Rattus norvegicus Ppp2r5e, Serine/threonine-protein phosphatase 2A 56 kDa regulatory subunit

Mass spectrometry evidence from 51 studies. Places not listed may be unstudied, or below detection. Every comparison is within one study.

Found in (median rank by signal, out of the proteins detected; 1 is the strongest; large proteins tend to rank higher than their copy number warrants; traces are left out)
  medial amygdala	#770 of 4500 (1 study)
  frontal cortex	#1100 of 5800 (2 studies, 1100 to 1200)
  hippocampus	#1100 of 4200 (10 studies, middle half 980 to 1300)
  cerebellum molecular layer	#1200 of 5100 (1 study)
  trigeminal ganglion	#1300 of 4800 (1 study)
  neocortex	#1100 of 3300 (1 study)
  brain	#1100 of 3300 (5 studies, 840 to 1900)
  nucleus accumbens	#1500 of 5900 (2 studies, 1300 to 1700)
  lung	#1700 of 7600 (2 studies, 1300 to 2200)
  cortical neurons	#1200 of 3300 (2 studies, 990 to 1300)
  cerebellar white matter	#1400 of 4900 (1 study)
  skeletal muscle	#1200 of 3400 (1 study)
  cultured neuronal cells	#1900 of 6300 (1 study)
  heart primordium	#2200 of 7200 (1 study)
  primitive heart tube	#2200 of 7100 (1 study)
  testis	#2000 of 5600 (1 study)
  left ventricle	#2100 of 5400 (1 study)
  neurointermediate lobe of pituitary	#2500 of 7400 (2 studies, 2400 to 2600)
  INS-1E cells	#2900 of 10000 (1 study)
  cerebral cortex	#1900 of 3900 (1 study)
  right atrium	#2400 of 5700 (1 study)
  right ventricle	#2300 of 5300 (1 study)
  left atrium	#2400 of 5600 (1 study)
  glomerulus	#2600 of 6200 (1 study)
  Sertoli cells	#2300 of 4400 (1 study)
  spermatids	#2300 of 4200 (1 study)
  heart left ventricle	#2000 of 3000 (2 studies, 1900 to 2000)
  oligodendrocyte precursor cells	#2200 of 3400 (1 study)
  liver	#2900 of 5900 (2 studies, 2800 to 3000)
  medial prefrontal cortex	#2600 of 4500 (1 study)
  spermatocytes	#2600 of 4300 (1 study)
  cardiomyocytes	#2500 of 4000 (1 study)
  kidney	#3400 of 7300 (3 studies, 2000 to 3500)
  INS-1 cells	#2900 of 5000 (1 study)
  kidney tubules	#3100 of 5900 (1 study)
  spinal cord	#3400 of 6700 (2 studies, 2100 to 4600)
  PC12 cells	#2700 of 3900 (1 study)
  heart	#3000 of 4600 (5 studies, 1000 to 3300)

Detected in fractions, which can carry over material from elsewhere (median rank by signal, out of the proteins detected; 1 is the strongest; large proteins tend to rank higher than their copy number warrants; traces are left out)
  hippocampus, synaptoneurosomes	#530 of 3800 (1 study)
  frontal cortex, synaptosomes	#910 of 6700 (1 study)
  brain, synaptic vesicles	#770 of 3200 (1 study)
  INS-1E cells, nucleus	#1800 of 9300 (1 study)
  INS-1E cells, cytoplasm	#1900 of 6800 (1 study)

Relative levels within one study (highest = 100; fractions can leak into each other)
  fractions of INS-1E cells: nucleus 100, cytoplasm 77, whole 43, membranes 21

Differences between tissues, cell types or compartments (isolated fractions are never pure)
  Rattus norvegicus INS-1E cells; membrane fraction vs total lysate: 2.5-fold lower (n=3)
  Rattus norvegicus INS-1E cells; nucleus vs total lysate: 2.2-fold higher (n=3)
  Rattus norvegicus; lung vs kidney: 1.6-fold higher (n=4)
  Rattus norvegicus; leg muscle vs kidney: 1.9-fold higher (n=4)

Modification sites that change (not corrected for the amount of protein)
  S33 phosphorylation (D3ZHI9): differentiated rat L6 myotubes; hyperosmotic stress vs untreated: 2.3-fold lower (n=3)
  S34 phosphorylation (D3ZHI9): differentiated rat L6 myotubes; hyperosmotic stress vs untreated: 8.6-fold lower (n=3)